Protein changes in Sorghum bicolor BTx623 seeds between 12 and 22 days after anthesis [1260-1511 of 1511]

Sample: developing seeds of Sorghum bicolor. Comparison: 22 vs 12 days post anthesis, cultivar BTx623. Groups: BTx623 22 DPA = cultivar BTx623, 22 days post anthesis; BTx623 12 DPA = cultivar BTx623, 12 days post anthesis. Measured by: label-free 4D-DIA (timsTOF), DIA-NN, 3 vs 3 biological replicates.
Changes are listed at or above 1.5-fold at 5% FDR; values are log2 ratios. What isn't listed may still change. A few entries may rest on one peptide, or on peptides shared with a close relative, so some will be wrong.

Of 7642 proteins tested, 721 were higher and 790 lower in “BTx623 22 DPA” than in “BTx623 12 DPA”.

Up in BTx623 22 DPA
SORBI_3010G168200 (Acid phosphatase): +0.7; SORBI_3010G086200 (GRAM domain-containing protein): +0.7; SORBI_3007G171950 (protein-L-isoaspartate(D-aspartate) O-methyltransferase): +0.7; SORBI_3005G143900 (RCC1-like domain-containing protein): +0.7; SORBI_3006G102000 (Plastid lipid-associated protein/fibrillin conserved domain-containing protein): +0.7; SORBI_3005G030100 (2-isopropylmalate synthase): +0.7; SORBI_3009G188300 (UspA domain-containing protein): +0.7; SORBI_3005G020300 (4-coumarate--CoA ligase): +0.7; SORBI_3006G161400 (STI1 domain-containing protein): +0.7; SORBI_3001G249500 (Glutathione S-transferase): +0.7.
SORBI_3010G031600 (Early nodulin-93-like): +0.7; SORBI_3004G018400 (Peptidyl-prolyl cis-trans isomerase): +0.7; SORBI_3007G077400 (Enoyl-[acyl-carrier-protein] reductase, mitochondrial): +0.7; SORBI_3010G269200 (Bacterial surface antigen (D15) domain-containing protein): +0.7; SORBI_3005G086000 (apyrase): +0.7; SORBI_3003G358600 (Alpha-1,4 glucan phosphorylase): +0.7; SORBI_3006G067500 (Calcineurin-like phosphoesterase domain-containing protein): +0.7; SORBI_3004G310900 (GOLD domain-containing protein): +0.7; DHN2 (Dehydrin): +0.7; SORBI_3010G014100 (J domain-containing protein): +0.7.
SORBI_3010G197200 (Glutaredoxin-dependent peroxiredoxin): +0.7; SORBI_3003G126500 (hydroxymethylglutaryl-CoA lyase): +0.7; SORBI_3010G277100 (4-hydroxy-4-methyl-2-oxoglutarate aldolase): +0.7; SORBI_3003G416400 (WD repeat domain phosphoinositide-interacting protein 3): +0.7; SORBI_3010G162400 (FAD-binding PCMH-type domain-containing protein): +0.7; SORBI_3001G032800 (TOG domain-containing protein): +0.7; SORBI_3001G417600 (ADF-H domain-containing protein): +0.7; SORBI_3009G159400 (UspA domain-containing protein): +0.7; Sb05g010020 (ATP-dependent (S)-NAD(P)H-hydrate dehydratase): +0.7; SORBI_3004G232300 (Annexin): +0.7.
SORBI_3008G073900 (Carboxypeptidase): +0.7; SORBI_3003G386000 (fructokinase): +0.7; SORBI_3003G222300 (NADP-dependent oxidoreductase domain-containing protein): +0.7; SORBI_3009G187400 (SHSP domain-containing protein): +0.7; SORBI_3004G325700 (Uncharacterized protein): +0.7; SORBI_3009G247100 (Carboxypeptidase): +0.6; SORBI_3006G125700 (DUF4110 domain-containing protein): +0.6; SORBI_3002G081400 (ABC1 atypical kinase-like domain-containing protein): +0.6; SORBI_3003G100800 (Acetyl-CoA C-acetyltransferase): +0.6; SORBI_3010G113000 (Aldehyde dehydrogenase domain-containing protein): +0.6.
SORBI_3002G367600 (Uncharacterized protein): +0.6; SORBI_3005G071300 (Glycosyltransferase): +0.6; SORBI_3010G270300 (Rhodanese domain-containing protein): +0.6; SORBI_3004G332400 (Neurochondrin): +0.6; SORBI_3002G390900 (Dipeptidylpeptidase IV N-terminal domain-containing protein): +0.6; SORBI_3004G212300 (Uncharacterized protein): +0.6; SORBI_3010G002800 (Phytoene synthase): +0.6; SORBI_3009G253800 (Peptidase A1 domain-containing protein): +0.6; SORBI_3002G072600 (Cytochrome b-c1 complex subunit 7): +0.6; SORBI_3002G370700 (Uncharacterized protein): +0.6.
SORBI_3004G182800 (glutathione transferase): +0.6; SORBI_3007G038800 (Uncharacterized protein): +0.6; SORBI_3002G077500 (Bifunctional inhibitor/plant lipid transfer protein/seed storage helical domain-containing protein): +0.6; SORBI_3010G129600 (Tyrosine-protein phosphatase domain-containing protein): +0.6; SORBI_3007G076000 (Probable cinnamyl alcohol dehydrogenase): +0.6; SORBI_3010G141600 (Formate dehydrogenase, mitochondrial): +0.6; SORBI_3004G357700 (Uncharacterized protein): +0.6; SORBI_3003G179000 (Dienelactone hydrolase domain-containing protein): +0.6; SORBI_3001G119200 (Plantacyanin): +0.6; SORBI_3010G248301 (Choline monooxygenase, chloroplastic): +0.6.
SORBI_3006G269200 (DUF3700 domain-containing protein): +0.6; SORBI_3005G022500 (non-reducing end alpha-L-arabinofuranosidase): +0.6; SORBI_3004G296800 (3-isopropylmalate dehydratase): +0.6; SORBI_3004G153600 (Exocyst subunit Exo70 family protein): +0.6; SORBI_3009G046600 (Stress-related protein): +0.6; SORBI_3001G453600 (Beta-hexosaminidase): +0.6; SORBI_3002G223500 (Aminotransferase class I/classII large domain-containing protein): +0.6; SORBI_3002G393400 (Protein groES): +0.6; SORBI_3009G015700 (ADF-H domain-containing protein): +0.6; SORBI_3002G252100 (MBD domain-containing protein): +0.6.
SORBI_3001G224200 (RRM domain-containing protein): +0.6; SORBI_3001G290700 (NADH dehydrogenase [ubiquinone] 1 alpha subcomplex assembly factor 3): +0.6; SORBI_3003G319000 (UspA domain-containing protein): +0.6; SORBI_3009G066200 (Cell wall hydroxyproline-rich glycoprotein): +0.6; SORBI_3005G029100 (PP2A regulatory subunit TAP46): +0.6; SORBI_3010G182700 (GTP-binding nuclear protein): +0.6; SORBI_3006G260300 (Oryzain beta chain): +0.6; SORBI_3001G405500 (pyruvate decarboxylase): +0.6; SORBI_3010G020800 (Aminotransferase class I/classII large domain-containing protein): +0.6; SORBI_3006G013100 (Uncharacterized protein): +0.6.
SORBI_3001G085200 (X8 domain-containing protein): +0.6; SORBI_3009G075100 (Bet v I/Major latex protein domain-containing protein): +0.6; SORBI_3001G004700 (Uncharacterized protein): +0.6; SORBI_3009G029700 (acetylornithine transaminase): +0.6; SORBI_3001G537500 (OBG-type G domain-containing protein): +0.6; SORBI_3009G154700 (Ferredoxin): +0.6; SORBI_3009G029600 (Glutamate--cysteine ligase): +0.6; SORBI_3006G257500 (Fe2OG dioxygenase domain-containing protein): +0.6; SORBI_3010G120300 (Uncharacterized protein): +0.6; SORBI_3003G288600 (Reticulon-like protein): +0.6.
SORBI_3002G270700 (RHOMBOID-like protein): +0.6; SORBI_3002G206800 (5'-nucleotidase): +0.6; SORBI_3003G305700 (glutathione transferase): +0.6; SORBI_3008G016100 (Histone-binding protein RBBP4-like N-terminal domain-containing protein): +0.6; SORBI_3007G141100 (Uncharacterized protein): +0.6; SORBI_3002G174900 (cysteine desulfurase): +0.6; SORBI_3008G017800 (non-reducing end alpha-L-arabinofuranosidase): +0.6; SORBI_3002G233600 (isoamylase): +0.6; SORBI_3010G029900 (Leucine carboxyl methyltransferase 1 homolog): +0.6; SORBI_3001G156100 (Ornithine aminotransferase): +0.6.
SORBI_3004G004600 (BAG domain-containing protein): +0.6.

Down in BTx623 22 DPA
SORBI_3009G227000 (DUF1639 domain-containing protein): -0.7; SORBI_3009G111400 (Uncharacterized protein): -0.7; SORBI_3001G050900 (procollagen-proline 4-dioxygenase): -0.7; SORBI_3006G231266 (Uncharacterized protein): -0.7; SORBI_3008G074300 (glutathione transferase): -0.7; SORBI_3009G123300 (NAD-dependent epimerase/dehydratase domain-containing protein): -0.7; SORBI_3004G143900 (indole-3-glycerol-phosphate synthase): -0.7; SORBI_3004G048400 (Knottin scorpion toxin-like domain-containing protein): -0.7; SORBI_3001G230100 (acetyl-CoA C-acyltransferase): -0.7; rps4 (Small ribosomal subunit protein uS4c): -0.7; SORBI_3001G368500 (Large ribosomal subunit protein uL6c): -0.7; SORBI_3001G065600 ((S)-2-hydroxy-acid oxidase): -0.7; MLO (MLO-like protein): -0.7; SORBI_3003G300900 (AAA+ ATPase domain-containing protein): -0.7; SORBI_3001G477900 (Uncharacterized protein): -0.7.
SORBI_3004G218900 (Long-chain-alcohol oxidase): -0.7; SORBI_3003G152100 (Peroxidase): -0.7; SORBI_3002G355500 (C2 domain-containing protein): -0.7; SORBI_3003G101200 (Histone deacetylase interacting domain-containing protein): -0.7; SORBI_3002G195700 (Probable cinnamyl alcohol dehydrogenase): -0.7; SORBI_3010G205500 (H(+)-exporting diphosphatase): -0.7; SORBI_3001G418100 (UDP-glucuronate decarboxylase): -0.7; SORBI_3003G000900 (X8 domain-containing protein): -0.7; SORBI_3008G070100 (DUF7866 domain-containing protein): -0.7; SORBI_3005G073500 (TF-B3 domain-containing protein): -0.7; SORBI_3003G083300 (aldehyde oxygenase (deformylating)): -0.7; SORBI_3003G110200 (Enoyl reductase (ER) domain-containing protein): -0.7; SORBI_3006G261400 (Peptidase S1 domain-containing protein): -0.7; SORBI_3001G107100 (Tubulin alpha chain): -0.7; SORBI_3002G284100 (PRONE domain-containing protein): -0.7.
SORBI_3004G182500 (Uncharacterized protein): -0.7; SORBI_3004G349000 (Deoxyhypusine hydroxylase): -0.7; SORBI_3001G231500 (Ubiquitin-like domain-containing protein): -0.7; SORBI_3004G137900 (Actin associated protein): -0.7; SORBI_3010G258500 (Prephenate/arogenate dehydrogenase domain-containing protein): -0.7; SORBI_3006G106200 (Uncharacterized protein): -0.7; SORBI_3003G374700 (SUN domain-containing protein): -0.7; SORBI_3007G172400 (Peroxisomal ATPase PEX1): -0.7; SORBI_3006G187000 (Protein kinase domain-containing protein): -0.7; SORBI_3001G493400 (DNA/RNA-binding protein Alba-like domain-containing protein): -0.7; SORBI_3001G313700 (Uncharacterized protein): -0.7; SORBI_3002G128900 (Thioesterase domain-containing protein): -0.7; MCM7 (DNA replication licensing factor MCM7): -0.7; SORBI_3001G434100 (NB-ARC domain-containing protein): -0.7; SORBI_3001G216400 (Flotillin-like): -0.7.
SORBI_3005G175000 (Theta class glutathione S-transferase): -0.7; SORBI_3006G179700 (Uncharacterized protein): -0.7; SORBI_3001G122400 (30S ribosomal protein S13, chloroplastic): -0.7; SORBI_3004G034500 (Large ribosomal subunit protein uL3c): -0.7; SORBI_3003G214700 (LisH domain-containing protein): -0.7; SORBI_3010G105200 (Chromatin structure-remodeling complex protein SYD): -0.7; SORBI_3009G049400 (Kinesin-like protein): -0.7; SORBI_3001G437200 (Clp R domain-containing protein): -0.7; SORBI_3006G270100 (allantoinase): -0.7; SORBI_3007G009200 (adenylate kinase): -0.7; SORBI_3001G475500 (Ras-related protein Rab11D): -0.7; SORBI_3010G028200 (GDP-mannose 4,6-dehydratase): -0.7; SORBI_3007G187100 (Uncharacterized protein): -0.7; SORBI_3007G173000 (Transmembrane 9 superfamily member): -0.7; SORBI_3006G140600 (TOG domain-containing protein): -0.7.
SORBI_3001G383700 (EF-hand domain-containing protein): -0.7; SORBI_3003G092800 (ABC transporter domain-containing protein): -0.7; SORBI_3009G232200 (FAS1 domain-containing protein): -0.7; SORBI_3002G172100 (non-specific serine/threonine protein kinase): -0.7; SORBI_3006G135000 (La protein 1): -0.7; SORBI_3006G148800 (Phenylalanine ammonia-lyase): -0.7; SORBI_3003G266600 (phosphoethanolamine N-methyltransferase): -0.7; SORBI_3002G368400 (Mitochondrial import inner membrane translocase subunit TIM17-2-like): -0.7; SORBI_3001G530600 (Protein kinase domain-containing protein): -0.7; SORBI_3002G008500 (Purple acid phosphatase): -0.7; SORBI_3004G044000 (Uncharacterized protein): -0.7; SORBI_3010G060600 (H(+)-exporting diphosphatase): -0.7; SORBI_3001G123100 (Uncharacterized protein): -0.7; SORBI_3008G103700 (Protein SPIRAL1-like 3): -0.7; SORBI_3004G171400 (glutathione transferase): -0.7.
SORBI_3006G213800 (2,4-dienoyl-CoA reductase [(3E)-enoyl-CoA-producing]): -0.7; SORBI_3004G105100 (Peroxidase): -0.7; SORBI_3009G068700 (glutamine--tRNA ligase): -0.7; Sb0019s004400 (DNA replication licensing factor MCM2): -0.7; SORBI_3003G183700 (DNA replication licensing factor MCM4): -0.7; SORBI_3007G197100 (Uncharacterized protein): -0.7; SORBI_3008G118400 (Acyl-CoA-binding domain-containing protein): -0.7; SORBI_3002G344600 (Uncharacterized protein): -0.6; SORBI_3007G132900 (HMG-Y-related protein A): -0.6; SORBI_3007G134900 (NADH-ubiquinone oxidoreductase 21kDa subunit N-terminal domain-containing protein): -0.6; SORBI_3003G208800 (Peptidase A1 domain-containing protein): -0.6; SORBI_3009G173700 (Expansin): -0.6; SORBI_3003G052500 (Photosystem I reaction center subunit XI, chloroplastic): -0.6; SORBI_3003G233100 (Glycosyltransferase): -0.6; SORBI_3004G187200 (Peptidase C14 caspase domain-containing protein): -0.6.
SORBI_3001G012100 (Uncharacterized protein): -0.6; SORBI_3003G410900 (CRAL-TRIO domain-containing protein): -0.6; SORBI_3003G233700 (Rubisco LSMT substrate-binding domain-containing protein): -0.6; SORBI_3008G138600 (Uncharacterized protein): -0.6; SORBI_3001G531900 (F-box domain-containing protein): -0.6; SORBI_3007G160200 (Uncharacterized protein): -0.6; SORBI_3003G227200 (Mitochondrial import receptor subunit TOM7-1): -0.6; SORBI_3001G541300 (Bifunctional inhibitor/plant lipid transfer protein/seed storage helical domain-containing protein): -0.6; SORBI_3010G003100 (Monocopper oxidase-like protein SKU5): -0.6; SORBI_3003G261100 (Uncharacterized protein): -0.6; SORBI_3008G123500 (J domain-containing protein): -0.6; SORBI_3010G239900 (Fe2OG dioxygenase domain-containing protein): -0.6; SORBI_3005G095900 (Protein kinase domain-containing protein): -0.6; SORBI_3006G220600 ((S)-2-hydroxy-acid oxidase): -0.6; SORBI_3002G194600 (Vacuolar iron transporter): -0.6.
SORBI_3008G114300 (Uncharacterized protein): -0.6; SORBI_3004G004400 (L-lactate dehydrogenase): -0.6; SORBI_3009G052500 (DNA-directed RNA polymerase subunit): -0.6; SORBI_3001G298900 (Agenet domain-containing protein): -0.6; SORBI_3004G291500 (Bifunctional inhibitor/plant lipid transfer protein/seed storage helical domain-containing protein): -0.6; SORBI_3010G129700 (Microtubule-associated protein MAP65-1a): -0.6; SORBI_3009G032100 (PII protein): -0.6; SORBI_3001G317000 (Glutathione S-transferase): -0.6; SORBI_3003G387800 (Rhodanese domain-containing protein): -0.6; SORBI_3006G083000 (non-specific serine/threonine protein kinase): -0.6; SORBI_3004G211100 (La protein 1): -0.6; SORBI_3007G014700 (fructokinase): -0.6; SORBI_3010G114700 (Heat shock factor binding protein): -0.6; SORBI_3004G026100 (tRNA (guanine-N(7)-)-methyltransferase): -0.6; SORBI_3003G104100 (PWWP domain-containing protein): -0.6.
SORBI_3003G382000 (Prokaryotic-type class I peptide chain release factors domain-containing protein): -0.6; SORBI_3001G519800 (Glyceraldehyde-3-phosphate dehydrogenase): -0.6; SORBI_3002G217200 (Uncharacterized protein): -0.6; SORBI_3006G207800 (Plastid lipid-associated protein/fibrillin conserved domain-containing protein): -0.6; SORBI_3002G361300 (Peptidase A1 domain-containing protein): -0.6; SORBI_3006G003300 (UMP-CMP kinase): -0.6; SORBI_3001G015200 (S1 motif domain-containing protein): -0.6; SORBI_3004G043750 (DNA-directed RNA polymerase subunit): -0.6; SORBI_3002G033700 (Uncharacterized protein): -0.6; SORBI_3003G221700 (PsbP C-terminal domain-containing protein): -0.6; SORBI_3002G089500 (Knottins-like domain-containing protein): -0.6; SORBI_3003G050700 (RNA helicase): -0.6; SORBI_3009G172950 (DNA helicase): -0.6; SORBI_3005G123200 (Uncharacterized protein): -0.6; SORBI_3001G009300 (Derlin): -0.6.
SORBI_3001G399300 (protein-serine/threonine phosphatase): -0.6; SORBI_3001G544100 (PPIase cyclophilin-type domain-containing protein): -0.6; SORBI_3004G151600 (FAD-binding FR-type domain-containing protein): -0.6; SORBI_3001G310700 (non-specific serine/threonine protein kinase): -0.6; SORBI_3004G171500 (BHLH domain-containing protein): -0.6; SORBI_3003G230600 (Factor of DNA methylation 1-5/IDN2 domain-containing protein): -0.6; SORBI_3002G370000 (Alpha/beta hydrolase fold-3 domain-containing protein): -0.6; SORBI_3005G167800 (Uncharacterized protein): -0.6; SORBI_3001G194600 (Myb-like domain-containing protein): -0.6; SORBI_3002G420900 (PH domain-containing protein): -0.6; SORBI_3001G362900 (Cytochrome P450): -0.6; SORBI_3002G338100 (Uncharacterized protein): -0.6; SORBI_3003G159600 (J domain-containing protein): -0.6; SORBI_3002G153000 (Gfo/Idh/MocA-like oxidoreductase N-terminal domain-containing protein): -0.6; SORBI_3010G063700 (Plasma membrane ATPase): -0.6.
SORBI_3003G300300 (HTH La-type RNA-binding domain-containing protein): -0.6.